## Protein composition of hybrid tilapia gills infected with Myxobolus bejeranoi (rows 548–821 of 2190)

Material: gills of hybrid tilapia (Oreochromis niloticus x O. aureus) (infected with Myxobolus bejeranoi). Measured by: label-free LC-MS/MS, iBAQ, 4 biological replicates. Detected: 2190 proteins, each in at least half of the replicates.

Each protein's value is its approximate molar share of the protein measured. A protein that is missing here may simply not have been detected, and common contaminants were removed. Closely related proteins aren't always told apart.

rank	gene_or_accession	protein_id	protein_name	share (%)	detected_in
548	ENSONIP00000044288.1	ENSONIP00000044288.1	keratin, type I cytoskeletal 18	0.016	4/4
549	mybpc2b	ENSONIP00000025242.2	myosin-binding pr	0.016	4/4
550	COX7A2	ENSONIP00000023593.1	cytochrome c oxi	0.016	4/4
551	rpl35a	ENSONIP00000054848.1	ribosomal protein	0.016	4/4
552	glrx3	ENSONIP00000026149.1	glutaredoxin 3	0.016	4/4
553	plg	ENSONIP00000049045.1	plasminogen	0.016	4/4
554	sptan1	ENSONIP00000014184.2	spectrin alpha, non-	0.016	4/4
555	ATP6V1A	ENSONIP00000071953.1	ATPase H+ transp	0.016	4/4
556	ENSONIP00000064367.1	ENSONIP00000064367.1		0.016	4/4
557	cmpk1	ENSONIP00000074525.1	cytidine/uridine m	0.016	4/4
558	cavin2a	ENSONIP00000074082.1	caveolae-associate	0.016	4/4
559	snd1	ENSONIP00000072484.1	staphylococcal nucl	0.016	4/4
560	park7	ENSONIP00000050520.1	Parkinsonism associ	0.016	4/4
561	VAMP3	ENSONIP00000024327.2	vesicle associated	0.016	4/4
562	tuba1c	ENSONIP00000078894.1	tubulin, alpha 1c	0.016	4/4
563	prkar2aa	ENSONIP00000002205.2	protein kinase	0.016	4/4
564	gfpt1	ENSONIP00000014703.2	glutamine--fructos	0.016	4/4
565	mvp	ENSONIP00000027997.1	major vault protein	0.016	4/4
566	ENSONIP00000001198.2	ENSONIP00000001198.2	intermediate filament protein ON3	0.015	4/4
567	dynll1	ENSONIP00000047104.1	dynein light cha	0.015	4/4
568	napab	ENSONIP00000074692.1	N-ethylmaleimide-s	0.015	4/4
569	CNN1	ENSONIP00000010137.2	calponin 1, basic, sm	0.015	4/4
570	timm13	ENSONIP00000044593.1	translocase of in	0.015	4/4
571	psap	ENSONIP00000036906.1	prosaposin	0.015	4/4
572	pdha1a	ENSONIP00000045434.1	pyruvate dehydro	0.015	4/4
573	echdc2	ENSONIP00000054770.1	enoyl CoA hydrat	0.015	4/4
574	npepps	ENSONIP00000000124.2	aminopeptidase puro	0.015	4/4
575	HNRNPUL1	ENSONIP00000048478.1	heterogeneous n	0.015	4/4
576	pa2g4b	ENSONIP00000015309.1	proliferation-as	0.015	4/4
577	ENSONIP00000073541.1	ENSONIP00000073541.1		0.015	4/4
578	ENSONIP00000034329.1	ENSONIP00000034329.1	acidic leucine-rich nuclear phosphopr	0.015	4/4
579	ENSONIP00000039810.1	ENSONIP00000039810.1	acyl-CoA-binding protein	0.015	3/4
580	csrp1a	ENSONIP00000015495.1	cysteine and gly	0.015	4/4
581	septin6	ENSONIP00000070055.1	septin 6	0.015	4/4
582	eif2s1b	ENSONIP00000007465.1	eukaryotic tran	0.015	4/4
583	ndufs5	ENSONIP00000038365.1	NADH:ubiquinone	0.015	3/4
584	srm	ENSONIP00000042227.1	spermidine synthase	0.015	4/4
585	ENSONIP00000017898.2	ENSONIP00000017898.2	granzyme K	0.015	4/4
586	actr1b	ENSONIP00000015860.1	beta-centractin	0.014	4/4
587	erlin1	ENSONIP00000039864.1	erlin-1	0.014	4/4
588	uqcrb	ENSONIP00000003200.2	ubiquinol-cytochr	0.014	4/4
589	ENSONIP00000002300.1	ENSONIP00000002300.1	endonuclease domain-containing 1 prot	0.014	4/4
590	syt10	ENSONIP00000000003.1	synaptotagmin 10	0.014	4/4
591	psmc5	ENSONIP00000068191.1	proteasome 26S sub	0.014	4/4
592	PTGR1	ENSONIP00000057806.1	prostaglandin redu	0.014	4/4
593	ENSONIP00000044431.1	ENSONIP00000044431.1		0.014	4/4
594	ndufa5	ENSONIP00000017844.1	NADH:ubiquinone oxid	0.014	4/4
595	nop10	ENSONIP00000049461.1	NOP10 ribonucleopr	0.014	4/4
596	smyhc1	ENSONIP00000054139.1	myosin-6	0.014	4/4
597	ENSONIP00000075548.1	ENSONIP00000075548.1	serine/threonine-protein phosphatase P	0.014	4/4
598	ENSONIP00000075140.1	ENSONIP00000075140.1	ladderlectin-like	0.014	3/4
599	dlat	ENSONIP00000006232.2	dihydrolipoamide S	0.014	4/4
600	ENSONIP00000001539.2	ENSONIP00000001539.2	fish-egg lectin	0.014	3/4
601	ENSONIP00000070520.1	ENSONIP00000070520.1	uncharacterized LOC100699500	0.014	4/4
602	ENSONIP00000066366.1	ENSONIP00000066366.1	pre-mRNA processing factor 19	0.014	4/4
603	hpgd	ENSONIP00000008514.1	15-hydroxyprostagla	0.014	4/4
604	UACA	ENSONIP00000027467.1	uveal autoantigen w	0.014	4/4
605	echs1	ENSONIP00000075209.1	enoyl CoA hydratas	0.013	4/4
606	prph	ENSONIP00000024172.1	peripherin	0.013	4/4
607	ube2d2	ENSONIP00000070546.1	ubiquitin-conjugat	0.013	4/4
608	pdia4	ENSONIP00000018127.2	protein disulfide	0.013	4/4
609	cct4	ENSONIP00000030186.1	chaperonin containing	0.013	4/4
610	ppm1a	ENSONIP00000025346.2	protein phosphatas	0.013	4/4
611	ptpn6	ENSONIP00000062434.1	protein tyrosine	0.013	4/4
612	mpz	ENSONIP00000075928.1	myelin protein zero	0.013	4/4
613	ENSONIP00000064737.1	ENSONIP00000064737.1		0.013	4/4
614	mao	ENSONIP00000068461.1	monoamine oxidase	0.013	4/4
615	hnrnpm	ENSONIP00000002202.2	heterogeneous nu	0.013	4/4
616	RTN4	ENSONIP00000019372.1	reticulon-1-A	0.013	4/4
617	eif3s10	ENSONIP00000078195.1	eukaryotic tran	0.013	4/4
618	dhdh.2	ENSONIP00000003428.2	dihydrodiol dehydr	0.013	4/4
619	BTF3L4	ENSONIP00000058606.1	transcription fa	0.013	4/4
620	ENSONIP00000074065.1	ENSONIP00000074065.1		0.013	4/4
621	anxa13l	ENSONIP00000046190.1	annexin A13	0.013	4/4
622	ENSONIP00000050181.1	ENSONIP00000050181.1		0.013	4/4
623	anp32a	ENSONIP00000033274.1	acidic nuclear ph	0.013	4/4
624	TPM4	ENSONIP00000074594.1	tropomyosin alpha-1	0.013	4/4
625	COL6A1	ENSONIP00000056740.1	collagen, type VI,	0.013	4/4
626	fkbp1ab	ENSONIP00000069104.1	FKBP prolyl isom	0.013	4/4
627	rps27a	ENSONIP00000020250.2	ribosomal protein S2	0.013	4/4
628	arpc5b	ENSONIP00000061162.1	actin related prote	0.013	4/4
629	mgp	ENSONIP00000010481.2	matrix Gla protein	0.013	4/4
630	COL12A1	ENSONIP00000060127.1	collagen, type X	0.013	4/4
631	ENSONIP00000078223.1	ENSONIP00000078223.1	carcinoembryonic antigen-related cell	0.012	4/4
632	pafah1b3	ENSONIP00000014423.1	platelet activ	0.012	4/4
633	ENSONIP00000069893.1	ENSONIP00000069893.1	deoxynucleoside triphosphate tripho	0.012	4/4
634	tbcb	ENSONIP00000071189.1	tubulin folding cof	0.012	4/4
635	psma6l	ENSONIP00000020952.1	proteasome subunit	0.012	4/4
636	sqor	ENSONIP00000010558.2	sulfide quinone oxi	0.012	4/4
637	ENSONIP00000053651.1	ENSONIP00000053651.1	golgin subfamily A member 4	0.012	4/4
638	ENSONIP00000078172.1	ENSONIP00000078172.1		0.012	4/4
639	ENSONIP00000017340.2	ENSONIP00000017340.2	myelin basic protein	0.012	4/4
640	snx3	ENSONIP00000016711.1	sorting nexin 3	0.012	4/4
641	ENSONIP00000076180.1	ENSONIP00000076180.1		0.012	4/4
642	qsox1	ENSONIP00000002408.2	quiescin sulfhydry	0.012	4/4
643	ncl	ENSONIP00000015747.1	nucleolin	0.012	4/4
644	ENSONIP00000039798.1	ENSONIP00000039798.1	tetraspanin-5	0.012	3/4
645	glo1	ENSONIP00000044127.1	glyoxalase I	0.012	4/4
646	zgc:101765	ENSONIP00000038803.1	glyoxal reduct	0.012	4/4
647	lypla2	ENSONIP00000022367.2	lysophospholipas	0.012	4/4
648	LYZ	ENSONIP00000049009.1	lysozyme C	0.012	4/4
649	cycsb	ENSONIP00000070141.1	cytochrome c-b	0.012	4/4
650	srsf1a	ENSONIP00000016552.2	serine and argini	0.012	4/4
651	ENSONIP00000023918.2	ENSONIP00000023918.2	L-rhamnose-binding lectin SML	0.012	4/4
652	hnrnph1	ENSONIP00000022384.1	heterogeneous nuc	0.012	4/4
653	tpp1	ENSONIP00000042007.1	tripeptidyl peptida	0.012	4/4
654	aars1	ENSONIP00000014080.1	alanyl-tRNA synthetas	0.012	4/4
655	sars1	ENSONIP00000011447.1	seryl-tRNA synthe	0.012	4/4
656	sh3d21	ENSONIP00000020485.2	SH3 domain conta	0.012	4/4
657	ctss2.1	ENSONIP00000074086.1	cathepsin S	0.012	4/4
658	ruvbl1	ENSONIP00000023970.1	RuvB like AAA ATPa	0.012	4/4
659	macroh2a2	ENSONIP00000071581.1	core histone m	0.012	4/4
660	ndufs1	ENSONIP00000019162.2	NADH:ubiquinone	0.012	4/4
661	plscr3b	ENSONIP00000072720.1	phospholipid scr	0.012	4/4
662	ckmt2a	ENSONIP00000068891.1	creatine kinase S	0.012	4/4
663	ENSONIP00000052121.1	ENSONIP00000052121.1		0.012	4/4
664	VASP	ENSONIP00000006795.2	vasodilator stimul	0.012	4/4
665	psmc2	ENSONIP00000076636.1	proteasome 26S sub	0.012	4/4
666	ada	ENSONIP00000064404.1	adenosine deaminase	0.012	4/4
667	ppp3ccb	ENSONIP00000068792.1	serine/threonine-	0.012	4/4
668	tmx1	ENSONIP00000000702.2	thioredoxin relate	0.012	4/4
669	ACP1	ENSONIP00000026946.1	acid phosphatase 1	0.012	4/4
670	ENSONIP00000076625.1	ENSONIP00000076625.1	type-4 ice-structuring protein	0.011	4/4
671	eno1b	ENSONIP00000068134.1	enolase 1b, (alpha)	0.011	4/4
672	ruvbl2	ENSONIP00000022087.2	RuvB like AAA ATPa	0.011	4/4
673	ndufa10	ENSONIP00000057888.1	NADH:ubiquinone	0.011	4/4
674	CREB1	ENSONIP00000016819.2	cyclic AMP-respons	0.011	4/4
675	eif1b	ENSONIP00000037199.1	eukaryotic transla	0.011	4/4
676	hspa9	ENSONIP00000046234.1	heat shock protein f	0.011	4/4
677	pkmb	ENSONIP00000031865.1	pyruvate kinase M1/2	0.011	4/4
678	hbbe3	ENSONIP00000073636.1	hemoglobin subunit	0.011	4/4
679	psmd13	ENSONIP00000069031.1	proteasome 26S subunit	0.011	4/4
680	pter	ENSONIP00000011749.2	phosphotriesterase	0.011	4/4
681	psmc6	ENSONIP00000050584.1	proteasome 26S sub	0.011	4/4
682	TNNT3	ENSONIP00000046305.1	troponin T, fast skel	0.011	4/4
683	ndufs8a	ENSONIP00000020231.1	NADH:ubiquinone ox	0.011	4/4
684	ALDH6A1	ENSONIP00000059522.1	methylmalonate-sem	0.011	4/4
685	psma2a	ENSONIP00000009179.1	proteasome 20S su	0.011	4/4
686	ndufb4	ENSONIP00000078328.1	NADH:ubiquinone o	0.011	4/4
687	fbl	ENSONIP00000010128.2	fibrillarin	0.011	4/4
688	rhbg	ENSONIP00000056616.1	Rh family, B glycop	0.011	4/4
689	ENSONIP00000004807.1	ENSONIP00000004807.1	caspase-1-A	0.011	4/4
690	tgm2b	ENSONIP00000065019.1	protein-glutamine	0.011	4/4
691	ENSONIP00000019680.2	ENSONIP00000019680.2	aggrecan b	0.011	4/4
692	gstt1b	ENSONIP00000022862.1	glutathione S-transf	0.011	4/4
693	eif4h	ENSONIP00000029053.1	eukaryotic transl	0.011	4/4
694	ndufa7	ENSONIP00000044253.1	NADH:ubiquinone o	0.011	4/4
695	uqcrq	ENSONIP00000048939.1	cytochrome b-c1 com	0.011	4/4
696	copg2	ENSONIP00000014601.1	coatomer protein c	0.011	4/4
697	rpl36a	ENSONIP00000003116.2	ribosomal protein	0.011	4/4
698	snx1a	ENSONIP00000016150.2	sorting nexin-1	0.011	4/4
699	ENSONIP00000052355.1	ENSONIP00000052355.1		0.011	4/4
700	hnrnpk	ENSONIP00000018888.1	heterogeneous nuc	0.011	4/4
701	gsr	ENSONIP00000079529.1	glutathione-disulfide	0.011	4/4
702	AHNAK	ENSONIP00000079990.1	AHNAK nucleoprotei	0.011	4/4
703	cox7a2l	ENSONIP00000063364.1	cytochrome c oxid	0.011	4/4
704	taf15	ENSONIP00000021042.2	RNA-binding prote	0.011	4/4
705	idh1	ENSONIP00000074951.1	isocitrate dehydro	0.011	4/4
706	scp2b	ENSONIP00000031484.1	non-specific lipi	0.011	4/4
707	f7i	ENSONIP00000077099.1	coagulation factor V	0.011	4/4
708	ENSONIP00000020342.1	ENSONIP00000020342.1	apolipoprotein A-I	0.011	4/4
709	arpc1b	ENSONIP00000004036.2	actin related prot	0.011	4/4
710	qdpra	ENSONIP00000001637.2	quinoid dihydropte	0.011	4/4
711	ENSONIP00000004137.1	ENSONIP00000004137.1	THO complex subunit 4	0.01	3/4
712	ENSONIP00000062629.1	ENSONIP00000062629.1	ubiquitin C-terminal hydrolase L3	0.01	4/4
713	acat1	ENSONIP00000078692.1	acetyl-CoA acetyltr	0.01	4/4
714	ENSONIP00000019332.2	ENSONIP00000019332.2		0.01	4/4
715	PHB2	ENSONIP00000029340.1	prohibitin-2	0.01	4/4
716	scin	ENSONIP00000059885.1	scinderin	0.01	4/4
717	snap23.1	ENSONIP00000001147.1	synaptosome as	0.01	4/4
718	ENSONIP00000069048.1	ENSONIP00000069048.1	charged multivesicular body protein 4	0.01	4/4
719	snx12	ENSONIP00000077662.1	sorting nexin 12	0.01	4/4
720	tspo	ENSONIP00000018095.2	translocator protei	0.01	4/4
721	ENSONIP00000052374.1	ENSONIP00000052374.1		0.01	3/4
722	dpysl2b	ENSONIP00000016404.1	dihydropyrimidin	0.01	4/4
723	ENSONIP00000038048.1	ENSONIP00000038048.1		0.01	4/4
724	ENSONIP00000046244.1	ENSONIP00000046244.1	LIM and SH3 domain protein 1	0.01	4/4
725	rras	ENSONIP00000009820.2	ras-related protein R-	0.01	4/4
726	pgls	ENSONIP00000002381.2	6-phosphogluconolact	0.01	4/4
727	ENSONIP00000022812.2	ENSONIP00000022812.2	Fas (tnfrsf6)-associated via death dom	0.01	4/4
728	pfn2a	ENSONIP00000038419.1	profilin 2	0.01	4/4
729	psmd4a	ENSONIP00000044526.1	proteasome 26S s	0.01	4/4
730	crip2	ENSONIP00000051279.1	cysteine-rich prot	0.01	4/4
731	cox4i2	ENSONIP00000061376.1	cytochrome c oxi	0.01	4/4
732	pfkma	ENSONIP00000054148.1	ATP-dependent 6-p	0.01	4/4
733	PURB	ENSONIP00000014437.2	purine rich element b	0.0099	4/4
734	aifm1	ENSONIP00000027624.1	apoptosis inducing f	0.0099	4/4
735	magoh	ENSONIP00000063400.1	mago homolog, exo	0.0098	4/4
736	ENSONIP00000062490.1	ENSONIP00000062490.1	eukaryotic translation initiation f	0.0098	4/4
737	cd74a	ENSONIP00000016418.2	CD74 molecule, maj	0.0098	4/4
738	apex1	ENSONIP00000015216.2	APEX nuclease (mu	0.0098	4/4
739	ENSONIP00000066654.1	ENSONIP00000066654.1		0.0098	4/4
740	erp44	ENSONIP00000007602.2	endoplasmic retic	0.0098	4/4
741	sfpq	ENSONIP00000022363.2	splicing factor pr	0.0097	4/4
742	nono	ENSONIP00000025802.1	non-POU domain con	0.0097	4/4
743	psmb2	ENSONIP00000067466.1	proteasome 20S su	0.0097	4/4
744	sod2	ENSONIP00000016680.2	superoxide dismuta	0.0097	4/4
745	itih2	ENSONIP00000022583.2	inter-alpha-trypsi	0.0097	4/4
746	hcls1	ENSONIP00000064645.1	src substrate cor	0.0096	4/4
747	dad1	ENSONIP00000011419.1	defender against cel	0.0096	3/4
748	dlst	ENSONIP00000042490.1	dihydrolipoamide S	0.0096	4/4
749	G6PD	ENSONIP00000079256.1	glucose-6-phosphat	0.0096	4/4
750	NAMPT	ENSONIP00000042087.1	nicotinamide phospho	0.0095	4/4
751	ndufs3	ENSONIP00000078240.1	NADH:ubiquinone oxid	0.0095	4/4
752	pepd	ENSONIP00000003620.1	peptidase D	0.0095	4/4
753	cct5	ENSONIP00000018045.2	chaperonin containin	0.0094	4/4
754	hprt1	ENSONIP00000022170.2	hypoxanthine phosp	0.0094	4/4
755	NDUFA13	ENSONIP00000012786.1	NADH:ubiquinone	0.0094	4/4
756	ctsba	ENSONIP00000021565.2	cathepsin Ba	0.0094	4/4
757	cd63	ENSONIP00000040746.1	CD63 molecule	0.0093	4/4
758	serping1	ENSONIP00000018403.2	Oreochromis nil	0.0093	4/4
759	eif4a3	ENSONIP00000040342.1	eukaryotic transla	0.0093	4/4
760	CNMD	ENSONIP00000023548.2	chondromodulin	0.0093	4/4
761	fam167a	ENSONIP00000044143.1	family with sequen	0.0093	3/4
762	pin1	ENSONIP00000036235.1	peptidylprolyl cis/t	0.0093	4/4
763	aspn	ENSONIP00000059184.1	Oreochromis nilotic	0.0093	4/4
764	itgb1b	ENSONIP00000076474.1	integrin, beta 1	0.0093	4/4
765	trappc3	ENSONIP00000061380.1	trafficking prot	0.0093	4/4
766	ENSONIP00000033286.1	ENSONIP00000033286.1		0.0093	4/4
767	EHD2	ENSONIP00000005106.1	EH domain containi	0.0092	4/4
768	serpind1	ENSONIP00000018040.1	serpin family	0.0092	4/4
769	rpl32	ENSONIP00000077516.1	Oreochromis nilot	0.0091	4/4
770	copa	ENSONIP00000046208.1	coatomer protein co	0.0091	4/4
771	ndufb6	ENSONIP00000022123.1	NADH:ubiquinone o	0.009	4/4
772	sephs1	ENSONIP00000018709.2	selenophosphate s	0.009	4/4
773	idh3a	ENSONIP00000029081.1	isocitrate dehydrog	0.009	4/4
774	ATP1B1	ENSONIP00000024332.1	sodium/potassium-	0.009	4/4
775	reep5	ENSONIP00000064381.1	receptor accessory pr	0.009	4/4
776	ENSONIP00000005248.2	ENSONIP00000005248.2		0.0089	4/4
777	lck	ENSONIP00000048934.1	Oreochromis niloticu	0.0089	3/4
778	ENSONIP00000075018.1	ENSONIP00000075018.1	protein phosphatase, Mg2+/Mn2+ depend	0.0089	4/4
779	nfyc	ENSONIP00000002965.2	nuclear transcript	0.0088	4/4
780	psmd14	ENSONIP00000041091.1	proteasome 26S su	0.0088	4/4
781	ENSONIP00000061390.1	ENSONIP00000061390.1	GTPase IMAP family member 7-like	0.0088	4/4
782	rhogb	ENSONIP00000045414.1	rho-related GTP-bi	0.0088	4/4
783	nop58	ENSONIP00000016595.1	NOP58 ribonucleoprotei	0.0088	4/4
784	map2k2a	ENSONIP00000006057.2	mitogen-activat	0.0088	4/4
785	VAT1	ENSONIP00000020546.2	synaptic vesicle me	0.0088	4/4
786	HAPLN1	ENSONIP00000014314.2	hyaluronan and prot	0.0088	4/4
787	hnrnpa1a	ENSONIP00000015425.2	heterogeneous	0.0087	4/4
788	arl6ip5b	ENSONIP00000081618.1	ADP ribosylatio	0.0087	4/4
789	tmod2	ENSONIP00000046874.1	tropomodulin 2	0.0087	4/4
790	dars1	ENSONIP00000005543.1	aspartyl-tRNA synt	0.0087	4/4
791	etfb	ENSONIP00000020609.2	electron transfer f	0.0086	4/4
792	ENSONIP00000001096.2	ENSONIP00000001096.2		0.0086	4/4
793	immt	ENSONIP00000051140.1	inner membrane mitoch	0.0085	4/4
794	naca	Q8AWF2	Nascent polypeptide-associated complex subunit alpha	0.0085	4/4
795	jpt2	ENSONIP00000024413.1	Jupiter microtubule	0.0085	4/4
796	txndc5	ENSONIP00000018314.1	thioredoxin domain	0.0085	4/4
797	rab14	ENSONIP00000042733.1	ras-related protein	0.0085	4/4
798	psma8	ENSONIP00000038709.1	proteasome 20S sub	0.0085	4/4
799	ENSONIP00000056614.1	ENSONIP00000056614.1	rho-related GTP-binding protein Rho	0.0084	4/4
800	ube2i	ENSONIP00000064231.1	ubiquitin conjugati	0.0084	4/4
801	vps29	ENSONIP00000015627.2	VPS29 retromer compl	0.0084	4/4
802	ATP2A3	ENSONIP00000065222.1	ATPase sarcoplasmi	0.0084	4/4
803	hsdl2	ENSONIP00000015785.1	hydroxysteroid deh	0.0083	4/4
804	ENSONIP00000036181.1	ENSONIP00000036181.1	cytosolic sulfotransferase 3	0.0083	4/4
805	fam162a	ENSONIP00000007273.2	family with sequ	0.0083	4/4
806	mat2ab	ENSONIP00000016758.1	methionine adeno	0.0083	4/4
807	c1r	ENSONIP00000016273.2	complement C1r subc	0.0083	4/4
808	glulc	ENSONIP00000016317.2	glutamate-ammonia l	0.0083	4/4
809	CAVIN1	ENSONIP00000063587.1	caveolae associate	0.0083	4/4
810	ENSONIP00000074279.1	ENSONIP00000074279.1		0.0083	4/4
811	prmt1	ENSONIP00000046619.1	protein arginine met	0.0083	4/4
812	cast	ENSONIP00000034956.1	calpastatin	0.0083	4/4
813	ENSONIP00000018938.1	ENSONIP00000018938.1	interleukin 16	0.0082	4/4
814	edf1	ENSONIP00000018842.2	endothelial differe	0.0082	4/4
815	nhp2	ENSONIP00000074959.1	NHP2 ribonucleopro	0.0082	4/4
816	ENSONIP00000056997.1	ENSONIP00000056997.1	eukaryotic translation elongation fa	0.0082	4/4
817	ENSONIP00000044981.1	ENSONIP00000044981.1		0.0081	4/4
818	dctn2	ENSONIP00000065887.1	dynactin subunit 2	0.0081	4/4
819	rps17	ENSONIP00000044333.1	ribosomal protein	0.0081	3/4
820	hspa4b	ENSONIP00000076738.1	heat shock protein	0.0081	4/4
821	gnb4b	ENSONIP00000051702.1	guanine nucleotide	0.0081	4/4